Title: APZ42_028672, Oxysterol-binding protein in Daphnia magna

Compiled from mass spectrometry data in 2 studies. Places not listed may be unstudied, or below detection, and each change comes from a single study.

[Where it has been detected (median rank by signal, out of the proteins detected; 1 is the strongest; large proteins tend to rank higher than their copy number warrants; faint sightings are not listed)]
  gut: no. 1400 of 5000 (1 study)
  whole organism: no. 1000 of 2300 (1 study)
  whole body: no. 1900 of 4400 (1 study)